**Caenorhabditis elegans riok-3 – Serine/threonine-protein kinase RIO3**

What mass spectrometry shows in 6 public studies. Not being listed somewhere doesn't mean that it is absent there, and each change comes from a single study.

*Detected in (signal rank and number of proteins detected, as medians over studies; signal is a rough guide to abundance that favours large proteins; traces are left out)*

- whole body | rank 2200 of 5200 (2 studies, 1200 to 3200)
- young adult | rank 2500 of 5400 (1 study)
- L4 larva | rank 3600 of 6000 (1 study)

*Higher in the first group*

- day 6 vs day 0, wild type [insoluble protein aggregates from Caenorhabditis elegans]: 2.9x (n=3)
- cisplatin (300 ug/ml, 6 h) vs untreated, in sek-1 mutants [1-day-old adult Caenorhabditis elegans sek-1 mutant worms]: 1.3x (n=4)

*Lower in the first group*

- added Sip1 vs no added chaperone [soluble fraction of lysate from non-synchronized hsp-17 deletion Caenorhabditis elegans heated at 37 °C]: 1.5x (n=4)
- daf-2(e1370) vs wild type, both at day 15 of adulthood [whole adult C. elegans worms]: 2.5x (n=4)